## Gemcitabine-resistant versus parental human T24 bladder cancer cells: protein changes

T24 human bladder cancer cells were selected for resistance to gemcitabine and compared with the drug-sensitive parental line. Both were grown drug-free in the same medium before whole-cell lysates were analysed by data-independent acquisition mass spectrometry. Gemcitabine is a deoxycytidine analogue whose diphosphate inhibits ribonucleotide reductase and whose triphosphate is incorporated into DNA.

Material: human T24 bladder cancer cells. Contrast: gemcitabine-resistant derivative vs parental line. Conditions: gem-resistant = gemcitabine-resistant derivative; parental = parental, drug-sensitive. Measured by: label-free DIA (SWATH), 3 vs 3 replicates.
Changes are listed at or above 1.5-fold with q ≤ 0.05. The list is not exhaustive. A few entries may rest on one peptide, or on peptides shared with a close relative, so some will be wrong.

Of 2206 proteins compared, 1 was higher and 1 lower in “gem-resistant” than in “parental”.

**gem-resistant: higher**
Ribonucleoside-diphosphate reductase large subunit (RRM1): 17×, 3/3 agree.

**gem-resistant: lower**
Heat shock protein beta-1 (HSPB1): 47×, 3/3 agree.

RRM1, the large catalytic subunit of ribonucleotide reductase and the enzyme that gemcitabine inhibits, is strongly raised in the resistant cells; its overexpression is a classic mechanism of gemcitabine resistance. The small heat shock protein HSPB1 is sharply reduced. The resistant line was derived by long-term drug selection, so a single change may also reflect clonal differences.